# Proteins captured with tagged p62 from the membranous fraction of human Hap1 cells

p62 (SQSTM1) is an autophagy cargo receptor that clusters ubiquitinated cargo into condensates for delivery to autophagosomes. The membranous fraction of Hap1 cells expressing p62 with a GFP-containing tag (STG-p62) was pulled down with anti-GFP beads and compared with the same fraction from p62 knockout cells, which lack the bait.

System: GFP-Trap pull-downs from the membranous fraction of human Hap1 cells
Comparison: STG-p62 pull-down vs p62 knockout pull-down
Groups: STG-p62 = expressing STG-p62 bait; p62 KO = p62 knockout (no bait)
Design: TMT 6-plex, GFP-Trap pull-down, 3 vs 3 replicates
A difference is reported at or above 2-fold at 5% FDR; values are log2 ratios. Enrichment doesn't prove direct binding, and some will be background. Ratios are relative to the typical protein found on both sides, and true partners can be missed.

Of 1744 proteins compared, 45 were enriched.

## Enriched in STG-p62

| Gene | Accession | Log2 ratio | Same direction in |
| --- | --- | --- | --- |
| SQSTM1 | Q13501 | +2.6 | 3/3 |
| HMGB3 | O15347 | +2.2 | 3/3 |
| ANXA1 | P04083 | +2.1 | 3/3 |
| UQCRB | P14927 | +1.7 | 3/3 |
| NBR1 | Q14596 | +1.7 | 3/3 |
| RPL31 | P62899 | +1.6 | 3/3 |
| HMGB2 | P26583 | +1.5 | 3/3 |
| DENR | O43583 | +1.5 | 3/3 |
| HMGB1/HMGB1P1 | P09429 | +1.4 | 3/3 |
| RPL29 | P47914 | +1.4 | 3/3 |
| CYCS | P99999 | +1.4 | 3/3 |
| MRPS16 | Q9Y3D3 | +1.4 | 3/3 |
| RPL17 | P18621 | +1.4 | 3/3 |
| ANP32B | Q92688 | +1.3 | 3/3 |
| RPL22L1 | Q6P5R6 | +1.3 | 3/3 |
| TMA7/TMA7B | Q9Y2S6 | +1.3 | 3/3 |
| RPL36A | P83881 | +1.3 | 3/3 |
| TLN2 | Q9Y4G6 | +1.3 | 3/3 |
| RPS19 | P39019 | +1.3 | 3/3 |
| RPS25 | P62851 | +1.3 | 3/3 |
| EDF1 | O60869 | +1.2 | 3/3 |
| SFPQ | P23246 | +1.2 | 3/3 |
| RPS29 | P62273 | +1.2 | 3/3 |
| RPL24 | P83731 | +1.2 | 3/3 |
| SKP1 | P63208 | +1.2 | 3/3 |
| RPS10 | P46783 | +1.2 | 3/3 |
| FUNDC2 | Q9BWH2 | +1.2 | 3/3 |
| NDUFAF2 | Q8N183 | +1.2 | 3/3 |
| MARCKS | P29966 | +1.1 | 3/3 |
| VBP1 | P61758 | +1.1 | 3/3 |
| CBX3 | Q13185 | +1.1 | 3/3 |
| NUDCD2 | Q8WVJ2 | +1.1 | 3/3 |
| MRPL11 | Q9Y3B7 | +1.1 | 3/3 |
| CHLSN | Q9BRJ6 | +1.1 | 3/3 |
| FAM50A | Q14320 | +1.1 | 3/3 |
| PEBP1 | P30086 | +1.1 | 3/3 |
| PFDN5 | Q99471 | +1.1 | 3/3 |
| RPL26 | P61254 | +1.1 | 3/3 |
| NSDHL | Q15738 | +1.1 | 3/3 |
| SERBP1 | Q8NC51 | +1.0 | 3/3 |
| ATP5F1D | P30049 | +1.0 | 3/3 |
| RPL37 | P61927 | +1.0 | 3/3 |
| GYG1 | P46976 | +1.0 | 3/3 |
| UBE2V2 | Q15819 | +1.0 | 3/3 |
| RANBP1 | P43487 | +1.0 | 3/3 |

NBR1, a cargo receptor that co-assembles with p62, is among the strongest hits, alongside many proteins of both ribosomal subunits and translation-associated factors such as DENR, TMA7 and EDF1. HMGB1, HMGB2 and HMGB3 are also enriched. The fraction is crude, so mitochondrial proteins such as cytochrome c, UQCRB and MRPS16 may reflect co-sedimenting material rather than direct partners.